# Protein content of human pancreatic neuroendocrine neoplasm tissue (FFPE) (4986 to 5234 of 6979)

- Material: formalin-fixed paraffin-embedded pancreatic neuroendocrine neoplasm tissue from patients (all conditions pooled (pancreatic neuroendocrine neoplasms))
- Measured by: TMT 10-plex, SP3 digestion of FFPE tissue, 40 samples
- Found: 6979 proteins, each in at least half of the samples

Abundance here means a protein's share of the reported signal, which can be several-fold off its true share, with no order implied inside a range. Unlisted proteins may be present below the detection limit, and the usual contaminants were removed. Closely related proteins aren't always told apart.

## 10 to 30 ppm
ATP-binding cassette sub-family B member 6 (ABCB6); Abl interactor 1 (ABI1); Long-chain-fatty-acid--CoA ligase 5 (ACSL5); Adhesion G protein-coupled receptor B3 (ADGRB3); A-kinase anchor protein 10, mitochondrial (AKAP10); Ankyrin repeat domain-containing protein 11 (ANKRD11); Anoctamin-8 (ANO8); Annexin A8 (ANXA8); Rho GTPase-activating protein 39 (ARHGAP39); Rho GTPase-activating protein 44 (ARHGAP44); Sarcoplasmic/endoplasmic reticulum calcium ATPase regulator ARLN (ARLN); Arylsulfatase D (ARSD); Attractin (ATRN); Beta-1,4-galactosyltransferase 4 (B4GALT4); BRISC and BRCA1-A complex member 2 (BABAM2); Integrator complex assembly factor BRAT1 (BRAT1); Breast cancer metastasis-suppressor 1-like protein (BRMS1L); Biotinidase (BTD); Protein C10 (C12orf57); Complement C1q tumor necrosis factor-related protein 1 (C1QTNF1); Phospholipid transfer protein C2CD2L (C2CD2L); Uncharacterized protein C3orf38 (C3orf38); UPF0489 protein C5orf22 (C5orf22); Carbonic anhydrase-related protein (CA8); Cathelicidin antimicrobial peptide (CAMP); Caspase-7 (CASP7); E3 ubiquitin-protein ligase Hakai (CBLL1); Cyclin-H (CCNH); Cyclin-Y (CCNY); CD81 antigen (CD81).
CD82 antigen (CD82); Cell division cycle protein 16 homolog (CDC16); Hsp90 co-chaperone Cdc37-like 1 (CDC37L1); Cadherin-11 (CDH11); Cyclin-dependent kinase 2 (CDK2); Cyclin-dependent kinase 9 (CDK9); CDKN2AIP N-terminal-like protein (CDKN2AIPNL); Chymotrypsin-like elastase family member 2A (CELA2A); CUGBP Elav-like family member 2 (CELF2); Centromere protein C (CENPC); Centromere-associated protein E (CENPE); H(+)/Cl(-) exchange transporter 3 (CLCN3); Claudin-3 (CLDN3); Cytochrome c oxidase subunit 7A2, mitochondrial (COX7A2); Cleavage and polyadenylation specificity factor subunit 4 (CPSF4); Protein cereblon (CRBN); CREB-regulated transcription coactivator 1 (CRTC1); CREB-regulated transcription coactivator 3 (CRTC3); Catenin alpha-2 (CTNNA2); Spliceosome-associated protein CWC27 homolog (CWC27); Coxsackievirus and adenovirus receptor (CXADR); Cytochrome P450 11B1, mitochondrial (CYP11B1); mRNA-decapping enzyme 1A (DCP1A); ATP-dependent RNA helicase DDX51 (DDX51); Probable ATP-dependent RNA helicase DDX52 (DDX52); C-myc promoter-binding protein (DENND4A); Dimethyladenosine transferase (DIMT1); Disco-interacting protein 2 homolog A (DIP2A); Disks large homolog 3 (DLG3); Dedicator of cytokinesis protein 9 (DOCK9).
A-type potassium channel modulatory protein DPP6 (DPP6); tRNA-dihydrouridine(47) synthase [NAD(P)(+)]-like (DUS3L); Etoposide-induced protein 2.4 homolog (EI24); ER membrane protein complex subunit 10 (EMC10); Enamelin (ENAM); Endothelial cell-selective adhesion molecule (ESAM); Exocyst complex component 3-like protein 2 (EXOC3L2); 40-kDa huntingtin-associated protein (F8A1); Protein FAM177A1 (FAM177A1); Protocadherin Fat 1 (FAT1); F-box/LRR-repeat protein 20 (FBXL20); F-box only protein 6 (FBXO6); F-BAR and double SH3 domains protein 1 (FCHSD1); Squalene synthase (FDFT1); FHF complex subunit HOOK interacting protein 2A (FHIP2A); Four and a half LIM domains protein 3 (FHL3); Formin-like protein 2 (FMNL2); Protein farnesyltransferase subunit beta (FNTB); Frataxin, mitochondrial (FXN); Grancalcin (GCA); Intron Large complex component GCFC2 (GCFC2); Guanine nucleotide-binding protein G(I)/G(S)/G(O) subunit gamma-10 (GNG10); G-protein coupled receptor family C group 5 member C (GPRC5C); Glutathione peroxidase 2 (GPX2); Protein Aster-A (GRAMD1A); Hemoglobin subunit zeta (HBZ); HLA class II histocompatibility antigen, DP beta 1 chain (HLA-DPB1); High mobility group protein 20A (HMG20A); High mobility group protein HMGI-C (HMGA2); Haptoglobin-related protein (HPR).
Insulin-like growth factor-binding protein 4 (IGFBP4); Immunoglobulin heavy variable 4-34 (IGHV4-34); Inositol polyphosphate-4-phosphatase type I A (INPP4A); Integrator complex subunit 7 (INTS7); Ras GTPase-activating-like protein IQGAP3 (IQGAP3); Interleukin-1 receptor-associated kinase 4 (IRAK4); Junctional cadherin 5-associated protein (JCAD); Histone acetyltransferase KAT7 (KAT7); Kelch-like ECH-associated protein 1 (KEAP1); Dyslexia-associated protein KIAA0319-like protein (KIAA0319L); Kinase D-interacting substrate of 220 kDa (KIDINS220); Kelch-like protein 42 (KLHL42); Trans-3-hydroxy-L-proline dehydratase (L3HYPDH); LIM domain-binding protein 1 (LDB1); Galectin-related protein (LGALSL); Protein lin-7 homolog A (LIN7A); U6 snRNA-associated Sm-like protein LSm1 (LSM1); Macoilin (MACO1); Melanoma-associated antigen D1 (MAGED1); Mannosyl-oligosaccharide 1,2-alpha-mannosidase IB (MAN1A2); Alpha-mannosidase 2x (MAN2A2); Serine/threonine-protein kinase MARK1 (MARK1); Malonyl-CoA-acyl carrier protein transacylase, mitochondrial (MCAT); Colorectal mutant cancer protein (MCC); Germinal-center associated nuclear protein (MCM3AP); Homeobox protein Meis1 (MEIS1); DNA mismatch repair protein Mlh1 (MLH1); Matrix metalloproteinase-9 (MMP9); Mortality factor 4-like protein 2 (MORF4L2); rRNA methyltransferase 1, mitochondrial (MRM1).
Large ribosomal subunit protein uL18m (MRPL18); Transcription termination factor 4, mitochondrial (MTERF4); Translation initiation factor IF-3, mitochondrial (MTIF3); Protein MTSS 1 (MTSS1); Multivesicular body subunit 12A (MVB12A); Unconventional myosin-If (MYO1F); Mitotic-spindle organizing protein 2B (MZT2B); Probable N-acetyltransferase 14 (NAT14); Condensin complex subunit 1 (NCAPD2); NADH dehydrogenase [ubiquinone] 1 alpha subcomplex subunit 3 (NDUFA3); NADH dehydrogenase [ubiquinone] 1 alpha subcomplex subunit 4-like 2 (NDUFA4L2); Acyl carrier protein, mitochondrial (NDUFAB1); NADH dehydrogenase [ubiquinone] 1 beta subcomplex subunit 8, mitochondrial (NDUFB8); N-terminal EF-hand calcium-binding protein 2 (NECAB2); Serine/threonine-protein kinase Nek3 (NEK3); Nuclear envelope integral membrane protein 1 (NEMP1); Protein NipSnap homolog 3B (NIPSNAP3B); Nucleolar protein 11 (NOL11); Nucleolar protein 4 (NOL4); U3 small nucleolar RNA-associated protein NOL7 (NOL7); Polynucleotide 5'-hydroxyl-kinase NOL9 (NOL9); Nitric oxide synthase-interacting protein (NOSIP); Nuclear receptor subfamily 2 group C member 2 (NR2C2); COUP transcription factor 1 (NR2F1); 2-oxoglutarate and iron-dependent oxygenase domain-containing protein 3 (OGFOD3); Serine/threonine-protein kinase PAK 3 (PAK3); Prenylcysteine oxidase 1-like (PCYOX1L); Retinal rod rhodopsin-sensitive cGMP 3',5'-cyclic phosphodiesterase subunit delta (PDE6D); Peptide deformylase, mitochondrial (PDF); [Pyruvate dehydrogenase (acetyl-transferring)] kinase isozyme 1, mitochondrial (PDK1).
Peroxisomal targeting signal 1 receptor (PEX5); Glucose 1,6-bisphosphate synthase (PGM2L1); Phytanoyl-CoA dioxygenase, peroxisomal (PHYH); Phytanoyl-CoA hydroxylase-interacting protein-like (PHYHIPL); 5-phosphohydroxy-L-lysine phospho-lyase (PHYKPL); GPI-anchor transamidase component PIGS (PIGS); Phosphatidylinositol 4-phosphate 3-kinase C2 domain-containing subunit alpha (PIK3C2A); Phosphatidylinositol 3-kinase catalytic subunit type 3 (PIK3C3); Cytosolic phospholipase A2 (PLA2G4A); Phospholipase D1 (PLD1); Phospholipid phosphatase 3 (PLPP3); Plexin-A2 (PLXNA2); Protein O-linked-mannose beta-1,4-N-acetylglucosaminyltransferase 2 (POMGNT2); Protein O-mannosyl-transferase 1 (POMT1); Inositol hexakisphosphate and diphosphoinositol-pentakisphosphate kinase 1 (PPIP5K1); Proline-rich protein PRCC (PRCC); 5'-AMP-activated protein kinase subunit beta-1 (PRKAB1); Protein arginine N-methyltransferase 6 (PRMT6); PSME3-interacting protein (PSME3IP1); Guanine nucleotide exchange factor MSS4 (RABIF); Ras-related C3 botulinum toxin substrate 2 (RAC2); RPA-related protein RADX (RADX); Rap guanine nucleotide exchange factor 6 (RAPGEF6); Putative RNA-binding protein 15B (RBM15B); RNA exonuclease 4 (REXO4); MHC class II regulatory factor RFX1 (RFX1); Regulator of G-protein signaling 19 (RGS19); Rho-related GTP-binding protein RhoB (RHOB); E3 ubiquitin-protein ligase RNF185 (RNF185); Protein rogdi homolog (ROGDI).
Ribonucleoside-diphosphate reductase subunit M2 (RRM2); Ribosomal RNA-processing protein 7 homolog A (RRP7A); RWD domain-containing protein 1 (RWDD1); Sterile alpha motif domain-containing protein 1 (SAMD1); Secretory carrier-associated membrane protein 4 (SCAMP4); Syndecan-4 (SDC4); Stromal cell-derived factor 2 (SDF2); Selenoprotein P (SELENOP); Sentrin-specific protease 3 (SENP3); Thyroxine-binding globulin (SERPINA7); SEC14 domain and spectrin repeat-containing protein 1 (SESTD1); Seizure 6-like protein (SEZ6L); Sideroflexin-4 (SFXN4); Small G protein signaling modulator 1 (SGSM1); Small G protein signaling modulator 3 (SGSM3); NAD-dependent protein deacetylase sirtuin-1 (SIRT1); Monocarboxylate transporter 2 (SLC16A7); Mitochondrial outer membrane protein SLC25A46 (SLC25A46); Solute carrier family 66 member 2 (SLC66A2); Son of sevenless homolog 1 (SOS1); Somatostatin receptor type 2 (SSTR2); Signal transducer and activator of transcription 2 (STAT2); Serine/threonine-protein kinase 38 (STK38); Transcription initiation factor TFIID subunit 6 (TAF6); TAF6-like RNA polymerase II p300/CBP-associated factor-associated factor 65 kDa subunit 6L (TAF6L); TRAF family member-associated NF-kappa-B activator (TANK); Transmembrane anterior posterior transformation protein 1 homolog (TAPT1); Thromboxane-A synthase (TBXAS1); Teneurin-2 (TENM2); Terminal nucleotidyltransferase 4B (TENT4B).
Peroxynitrite isomerase THAP4 (THAP4); Mitochondrial import inner membrane translocase subunit Tim21 (TIMM21); Transmembrane protein 160 (TMEM160); Protein O-mannosyl-transferase TMTC3 (TMTC3); Tumor necrosis factor alpha-induced protein 8 (TNFAIP8); Tenascin-N (TNN); DNA topoisomerase 2-binding protein 1 (TOPBP1); Protein-tyrosine sulfotransferase 1 (TPST1); E3 ubiquitin-protein ligase TRIM38 (TRIM38); tRNA (uracil-5-)-methyltransferase homolog A (TRMT2A); Testis-specific Y-encoded-like protein 1 (TSPYL1); Protein monoglycylase TTLL8 (TTLL8); Gamma-tubulin complex component 6 (TUBGCP6); Thymidylate synthase (TYMS); Ubiquitin-associated domain-containing protein 1 (UBAC1); Ubiquilin-4 (UBQLN4); BRCA1-A complex subunit RAP80 (UIMC1); Ubiquitin carboxyl-terminal hydrolase 19 (USP19); Ubiquitin carboxyl-terminal hydrolase 48 (USP48); U3 small nucleolar RNA-associated protein 15 homolog (UTP15); U3 small nucleolar RNA-associated protein 4 homolog (UTP4); Vasorin (VASN); Proto-oncogene vav (VAV1); Vacuolar protein sorting-associated protein 37C (VPS37C); WD repeat-containing protein 97 (WDR97); WAS/WASL-interacting protein family member 3 (WIPF3); WD repeat domain phosphoinositide-interacting protein 2 (WIPI2); NEDD4-like E3 ubiquitin-protein ligase WWP2 (WWP2); Transcriptional coactivator YAP1 (YAP1); Zinc finger CCCH domain-containing protein 7A (ZC3H7A).
Zinc finger homeobox protein 4 (ZFHX4); Zinc finger protein-like 1 (ZFPL1); Zinc finger FYVE domain-containing protein 1 (ZFYVE1); Zinc finger matrin-type protein 2 (ZMAT2); Zinc finger protein 24 (ZNF24); E3 ubiquitin-protein ligase ZNF598 (ZNF598); Zinc finger protein 609 (ZNF609); Zinc finger protein 787 (ZNF787); E3 ubiquitin-protein ligase ZNRF2 (ZNRF2).